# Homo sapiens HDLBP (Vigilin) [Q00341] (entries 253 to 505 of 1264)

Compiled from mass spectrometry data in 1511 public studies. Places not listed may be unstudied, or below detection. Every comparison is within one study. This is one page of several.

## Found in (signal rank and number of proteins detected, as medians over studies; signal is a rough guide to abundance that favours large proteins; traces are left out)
- H4 cells	rank 400 of 5100 (1 study)
- AC16 cells	rank 450 of 6500 (2 studies, 430 to 460)
- colorectal cancer organoids	rank 440 of 6200 (3 studies, 140 to 480)
- 92-1 cells	rank 300 of 2900 (1 study)
- endothelial cells	rank 290 of 2700 (2 studies, 68 to 510)
- hepatocytes	rank 340 of 3500 (7 studies, 190 to 800)
- SET-2 cells	rank 440 of 5900 (1 study)
- embryonic stem cells	rank 480 of 7100 (6 studies, 140 to 1600)
- SW480 and SW620 cells	rank 340 of 3700 (1 study)
- choroid plexus organoids	rank 450 of 6300 (1 study)
- SD-1 cells	rank 430 of 5700 (1 study)
- ACHN cells	rank 340 of 3400 (1 study)
- WM-266-4 cells	rank 280 of 2500 (1 study)
- bone marrow mesenchymal progenitor cells	rank 340 of 3500 (1 study)
- BT-474 cells	rank 440 of 5800 (4 studies, 100 to 1300)
- OECM-1 cells	rank 470 of 6700 (1 study)
- stem cell-derived cardiomyocyte aggregates	rank 360 of 4000 (1 study)
- OE33 cells	rank 390 of 4600 (2 studies, 340 to 440)
- H9 embryonic stem cells	rank 390 of 4600 (1 study)
- intestinal epithelial cell monolayers	rank 430 of 5500 (1 study)
- pancreatic tumor stroma	rank 260 of 1900 (1 study)
- U1 cells (Homo sapiens with Human immunodeficiency virus 1)	rank 480 of 6400 (1 study)
- HFE cells	rank 240 of 1700 (1 study)
- OV231 cells	rank 510 of 7200 (1 study)
- RPTEC/TERT1 cells	rank 350 of 3300 (2 studies, 290 to 400)
- LN-229 cells	rank 270 of 2000 (2 studies, 240 to 290)
- UT-7 cells	rank 460 of 5900 (1 study)
- aortic endothelial cells	rank 470 of 6100 (2 studies, 190 to 760)
- astrocytes	rank 380 of 4000 (3 studies, 95 to 420)
- HUVEC	rank 470 of 6000 (7 studies, 110 to 840)
- Huh1 cells	rank 470 of 5900 (2 studies, 140 to 800)
- iPS cells	rank 360 of 3400 (5 studies, 290 to 930)
- HCT116 cells	rank 440 of 5100 (34 studies, middle half 370 to 650)
- enteroids	rank 490 of 6300 (1 study)
- oral squamous cell carcinoma tissue	rank 260 of 1700 (1 study)
- lung microvascular endothelial cells	rank 420 of 4600 (1 study)
- articular chondrocytes	rank 390 of 4000 (2 studies)
- ECRF24 cells	rank 360 of 3300 (1 study)
- MFM223 and MDA-MB-231 cells	rank 520 of 6900 (1 study)
- HAP1 cells	rank 530 of 7000 (12 studies, middle half 140 to 720)
- Calu-3 cells (Homo sapiens with Severe acute respiratory syndrome coronavirus 2)	rank 540 of 7400 (4 studies, 76 to 780)
- NT2-D1 cells	rank 440 of 4800 (1 study)
- OCI-AML5 cells	rank 490 of 5900 (1 study)
- breast tumor	rank 380 of 3700 (8 studies, middle half 300 to 510)
- colon mucosa	rank 390 of 3700 (4 studies, 290 to 560)
- HFF-1 cells	rank 440 of 4700 (4 studies, 120 to 580)
- SUIT-2.028 cells	rank 270 of 1700 (1 study)
- NB1 cells	rank 590 of 8300 (2 studies, 140 to 1000)
- ML-2 cells	rank 490 of 5800 (1 study)
- Huh7 cells	rank 520 of 6500 (14 studies, middle half 240 to 700)
- colon cancer cells	rank 510 of 6100 (1 study)
- VCaP cells	rank 520 of 6300 (2 studies, 420 to 620)
- T24 cells	rank 440 of 4400 (4 studies, 50 to 880)
- HEL92.1.7 cells	rank 500 of 5800 (1 study)
- transplanted colon organoids	rank 450 of 4700 (1 study)
- PL45 cells	rank 330 of 2500 (1 study)
- kidney tubules	rank 460 of 5000 (1 study)
- KG-1a cells	rank 510 of 6000 (1 study)
- fibroblastic foci	rank 300 of 2000 (2 studies, 200 to 390)
- 293T cells	rank 490 of 5400 (2 studies, 250 to 720)
- KM12C cells	rank 550 of 6800 (1 study)
- coronary artery endothelial cells	rank 420 of 3900 (4 studies, 86 to 460)
- BT-20 cells	rank 520 of 6000 (2 studies, 150 to 880)
- HPDE cells	rank 340 of 2500 (1 study)
- BLM cells	rank 590 of 7700 (1 study)
- A375 cells	rank 510 of 5800 (15 studies, middle half 400 to 620)
- iPSC-derived astrocytes	rank 550 of 6800 (4 studies, 330 to 1300)
- testicular peritubular cells	rank 340 of 2600 (2 studies, 250 to 430)
- proximal tubular epithelial cells	rank 540 of 6400 (1 study)
- QBI-293 cells	rank 560 of 7000 (1 study)
- JJN-3 cells	rank 620 of 8400 (1 study)
- synovial fibroblasts	rank 430 of 4100 (2 studies, 240 to 620)
- SNU-475 cells	rank 220 of 1000 (1 study)
- trophoblast stem cells	rank 490 of 5200 (2 studies, 110 to 870)
- DAOY cells	rank 520 of 5900 (2 studies, 500 to 550)
- SK-N-SH cells (Homo sapiens with Japanese encephalitis virus)	rank 390 of 3200 (1 study)
- AGS cells	rank 500 of 5300 (3 studies, 460 to 600)
- MUTZ-3 cells	rank 440 of 4200 (1 study)
- DLD-1 cells	rank 420 of 3800 (9 studies, middle half 410 to 580)
- endometrial stromal cells	rank 240 of 1300 (1 study)
- Hs 766T cells	rank 340 of 2400 (2 studies, 300 to 380)
- ChiPS4 cells	rank 430 of 3900 (1 study)
- AsPC-1 cells	rank 440 of 4000 (3 studies, 220 to 480)
- Calu-3 cells	rank 600 of 7400 (2 studies, 450 to 750)
- umbilical vein endothelial cells	rank 450 of 4100 (6 studies, 280 to 750)
- SaOS-2 cells	rank 510 of 5400 (2 studies, 200 to 820)
- MCF7 cells	rank 450 of 4200 (37 studies, middle half 220 to 1000)
- MIA PaCa-2 cells	rank 500 of 5100 (13 studies, middle half 290 to 630)
- EA.hy926 cells	rank 620 of 7900 (2 studies, 510 to 740)
- HUVEC-CS cells	rank 540 of 5900 (1 study)
- nasal mucosa	rank 350 of 2400 (2 studies, 110 to 580)
- CHLA-266 cells	rank 370 of 2700 (1 study)
- 1411H cells	rank 320 of 2100 (1 study)
- A2780 cells	rank 560 of 6100 (4 studies, 280 to 970)
- HEK293A cells	rank 470 of 4400 (1 study)
- hESC-derived organoids	rank 600 of 7200 (1 study)
- kidney tubulointerstitium	rank 590 of 6800 (1 study)
- myotubes	rank 360 of 2500 (3 studies, 260 to 880)
- PLB-985 cells	rank 560 of 5900 (1 study)
- HEK293T cells	rank 500 of 4700 (50 studies, middle half 330 to 820)
- menstrual blood-derived mesenchymal stem cells	rank 260 of 1300 (1 study)
- liver	rank 500 of 4700 (21 studies, middle half 400 to 720)
- T-REx-293 cells	rank 620 of 7100 (2 studies, 430 to 810)
- prefrontal cortex	rank 680 of 8500 (1 study)
- cardiac fibroblasts	rank 420 of 3200 (2 studies, 120 to 710)
- VM-Cub-1 cells	rank 360 of 2400 (1 study)
- iPSC-derived cortical neurons	rank 550 of 5500 (2 studies, 420 to 690)
- HSMM-C3 cells	rank 480 of 4100 (1 study)
- SUIT-2 cells	rank 360 of 2300 (2 studies, 340 to 370)
- blood outgrowth endothelial cells	rank 680 of 8300 (1 study)
- RH36 cells	rank 490 of 4300 (1 study)
- BxPC-3 cells	rank 440 of 3300 (3 studies, 430 to 520)
- keratinocytes	rank 480 of 4100 (6 studies, 200 to 1100)
- SKM-1 cells	rank 580 of 6000 (1 study)
- MCF7-TR cells	rank 270 of 1300 (1 study)
- induced hepatocytes	rank 580 of 5900 (1 study)
- prostate cancer cells	rank 510 of 4500 (4 studies, 300 to 680)
- KG-1 cells	rank 590 of 6000 (1 study)
- HFF-1 cells (Homo sapiens with Monkeypox virus)	rank 420 of 3000 (1 study)
- KM12SM cells	rank 630 of 6700 (1 study)
- T47D cells	rank 510 of 4300 (8 studies, middle half 180 to 760)
- Panc-1 cells	rank 570 of 5300 (9 studies, middle half 450 to 720)
- liver endothelial cells	rank 720 of 8400 (1 study)
- LNCaP cells	rank 550 of 5000 (8 studies, middle half 440 to 880)
- PL-21 cells	rank 600 of 5700 (1 study)
- mitral valve	rank 430 of 3000 (1 study)
- low-grade serous ovarian cancer cells	rank 460 of 3400 (1 study)
- Huh-7 Lunet cells	rank 420 of 2700 (1 study)
- foreskin fibroblasts	rank 440 of 3000 (3 studies, 64 to 570)
- hCMEC/D3 cells	rank 600 of 5500 (2 studies, 370 to 820)
- HEK293 cells	rank 590 of 5400 (53 studies, middle half 410 to 840)
- OVCAR-8 cells	rank 630 of 6000 (3 studies, 200 to 640)
- Ishikawa cells	rank 590 of 5400 (2 studies, 210 to 980)
- differentiated neural progenitor cells	rank 620 of 5900 (1 study)
- gingival epithelial cells	rank 270 of 1100 (1 study)
- SK-BR-3 cells	rank 610 of 5600 (3 studies, 230 to 780)
- cortical organoids	rank 570 of 4900 (4 studies, 170 to 1200)
- JSQ-3 cells	rank 470 of 3300 (1 study)
- PSN1 cells	rank 770 of 8900 (1 study)
- placental villi	rank 470 of 3200 (1 study)
- RT-112 cells	rank 420 of 2600 (2 studies, 170 to 670)
- ileum	rank 490 of 3500 (1 study)
- SK-MEL-147 cells	rank 740 of 8000 (1 study)
- HCC827 cells	rank 560 of 4500 (2 studies, 170 to 950)
- endothelial colony forming cells	rank 760 of 8300 (1 study)
- medulla-derived Silk-Ovarioids	rank 200 of 580 (1 study)
- midbrain organoids	rank 550 of 4400 (2 studies, 190 to 910)
- SK-N-BE(2) cells (Homo sapiens with Human alphaherpesvirus 3)	rank 630 of 5600 (1 study)
- brain endothelial cells	rank 780 of 8500 (1 study)
- kidney endothelial cells	rank 780 of 8500 (1 study)
- brown adipocytes	rank 460 of 3100 (1 study)
- cortex-derived Silk-Ovarioids	rank 200 of 580 (1 study)
- THP-1 macrophages	rank 530 of 4000 (10 studies, middle half 300 to 930)
- lymphoma cell lines	rank 810 of 9100 (1 study)
- cardiac endothelial cells	rank 780 of 8400 (1 study)
- Mast97 cells	rank 800 of 8700 (1 study)
- pancreatic islets	rank 580 of 4700 (3 studies, 77 to 860)
- CD34+ hematopoietic stem/progenitor cells	rank 710 of 7000 (1 study)
- colorectal tumor	rank 540 of 4000 (5 studies, 410 to 1000)
- lung endothelial cells	rank 790 of 8500 (1 study)
- HMy2.C1R cells	rank 750 of 7700 (1 study)
- MDA-MB-231 cells	rank 550 of 4100 (40 studies, middle half 240 to 750)
- LM3 cells	rank 620 of 5300 (1 study)
- placental villi (Homo sapiens with Zika virus)	rank 490 of 3200 (1 study)
- Caki-1 cells	rank 410 of 2200 (3 studies, 280 to 420)
- intestine	rank 440 of 2600 (1 study)
- PC-3 and PC-3M cells	rank 450 of 2600 (1 study)
- EOL-1 cells	rank 670 of 5900 (1 study)
- SQ20B cells	rank 500 of 3200 (1 study)
- A549-ACE2 cells (Homo sapiens with Severe acute respiratory syndrome-related coronavirus)	rank 660 of 5700 (1 study)
- pancreatic cancer cells	rank 690 of 6300 (3 studies, 470 to 1100)
- H1792 cells	rank 470 of 2900 (1 study)
- SK-N-SH cells	rank 510 of 3300 (1 study)
- H4 neuroglioma cells	rank 520 of 3500 (1 study)
- head and neck squamous cell carcinoma tumor	rank 850 of 9200 (1 study)
- HEL cells	rank 650 of 5500 (1 study)
- dermal microvascular endothelial cells	rank 720 of 6700 (2 studies, 49 to 1400)
- MelJuSo cells	rank 630 of 5000 (2 studies, 610 to 640)
- cytotrophoblast progenitor cells	rank 480 of 2900 (1 study)
- SW48 cells	rank 520 of 3400 (1 study)
- Caki-2 cells	rank 510 of 3300 (1 study)
- SCC-25 cells	rank 510 of 3300 (1 study)
- EBC-1 cells	rank 630 of 5000 (2 studies, 560 to 700)
- NB4 cells	rank 630 of 4900 (2 studies, 440 to 820)
- U937 cells	rank 660 of 5400 (6 studies, 270 to 2700)
- LS174T cells	rank 620 of 4700 (2 studies, 410 to 830)
- MM.1S cells	rank 680 of 5600 (8 studies, middle half 430 to 1000)
- colon goblet cells	rank 750 of 6800 (1 study)
- EGI-1 cells	rank 690 of 5800 (1 study)
- RS4;11 cells	rank 700 of 5800 (1 study)
- NUGC cells	rank 440 of 2200 (1 study)
- KMS-34 cells	rank 640 of 4700 (1 study)
- prostate cancer organoids	rank 790 of 7100 (1 study)
- KCNR cells	rank 880 of 8700 (1 study)
- THP-1 cells (Homo sapiens with Semliki Forest virus)	rank 660 of 4900 (1 study)
- HEK293T cells (Homo sapiens with Human immunodeficiency virus 2)	rank 270 of 820 (1 study)
- cultured adipocytes	rank 730 of 6000 (1 study)
- A431/CCKBR cells	rank 560 of 3500 (1 study)
- colon	rank 620 of 4300 (9 studies, middle half 530 to 740)
- KGN cells	rank 610 of 4100 (3 studies, 190 to 630)
- Caco-2 cells	rank 660 of 4900 (6 studies, 260 to 1600)
- MOLT-4 cells	rank 710 of 5600 (2 studies, 460 to 970)
- melanoma	rank 820 of 7300 (3 studies, 280 to 1200)
- acute myeloid leukemia cells	rank 630 of 4300 (1 study)
- HEK293T cells (Homo sapiens with Human immunodeficiency virus 1)	rank 270 of 800 (1 study)
- trophectoderm-like cells	rank 890 of 8600 (1 study)
- HPAC cells	rank 470 of 2400 (3 studies, 270 to 580)
- IMR-90 cells	rank 830 of 7500 (1 study)
- NT2 cells	rank 750 of 6100 (2 studies, 370 to 1100)
- cerebral organoids	rank 740 of 5700 (8 studies, middle half 550 to 830)
- granulosa cells	rank 620 of 4000 (4 studies, 240 to 1100)
- bone marrow-derived mesenchymal stromal cells	rank 250 of 650 (1 study)
- HL-60 cells	rank 660 of 4600 (6 studies, 230 to 1100)
- ACH-3P cells	rank 500 of 2600 (1 study)
- SW1463 cells	rank 910 of 8600 (1 study)
- lung	rank 570 of 3400 (9 studies, middle half 390 to 810)
- Capan-2 cells	rank 480 of 2400 (3 studies, 440 to 520)
- SH-SY5Y cells	rank 840 of 7100 (16 studies, middle half 430 to 1100)
- THP-1 cells	rank 660 of 4400 (20 studies, middle half 410 to 840)
- CFPAC-1 cells	rank 470 of 2200 (2 studies, 360 to 570)
- prostate	rank 500 of 2500 (3 studies, 470 to 1200)
- SW620 cells	rank 710 of 5000 (6 studies, 510 to 860)
- organotypic epidermis	rank 820 of 6700 (1 study)
- NCI-H23 cells	rank 740 of 5400 (2 studies, 430 to 1100)
- KURAMOCHI cells	rank 720 of 5100 (1 study)
- SK-N-BE(2) cells	rank 820 of 6600 (2 studies, 580 to 1100)
- LPS141 cells	rank 830 of 6600 (1 study)
- Flp-In 293 cells	rank 890 of 7700 (1 study)
- JHOC-5 cells	rank 850 of 6900 (2 studies, 390 to 1300)
- pancreatic stellate cells	rank 530 of 2600 (2 studies, 410 to 640)
- pancreatic cancer cell lines	rank 610 of 3500 (1 study)
- BT12 cells	rank 500 of 2400 (1 study)
- HT-1080 cells	rank 730 of 5000 (5 studies, 160 to 1200)
- Kasumi-1 cells	rank 670 of 4200 (3 studies, 500 to 990)
- Hs68 cells	rank 350 of 1200 (1 study)
- SiHa cells	rank 390 of 1400 (1 study)
- neuroepithelial stem cells	rank 590 of 3200 (1 study)
- oral squamous cell carcinoma	rank 700 of 4600 (1 study)
- AMO-1 cells	rank 650 of 3900 (2 studies, 180 to 1100)
- iPSC-derived cardiomyocytes	rank 710 of 4600 (8 studies, middle half 600 to 880)
- HaCaT cells	rank 660 of 3900 (7 studies, 220 to 1000)
- brainstem organoids	rank 570 of 3000 (1 study)
- medulloblastoma	rank 920 of 7700 (2 studies, 660 to 1200)
- PEO1 cells	rank 830 of 6300 (1 study)
- small intestine epithelium	rank 310 of 890 (1 study)
- U2OS cells	rank 730 of 4800 (20 studies, middle half 220 to 820)
- nasal epithelium ALI culture	rank 690 of 4300 (1 study)
- induced neurons	rank 810 of 5900 (5 studies, 470 to 1400)
- MKN cells	rank 500 of 2200 (1 study)
- SU-DIPGXIII cells	rank 540 of 2600 (1 study)
- iPSC-derived podocytes	rank 620 of 3400 (1 study)
- RCC4 cells	rank 850 of 6300 (1 study)
- nasal epithelium ALI culture (Homo sapiens with Severe acute respiratory syndrome coronavirus 2)	rank 700 of 4300 (1 study)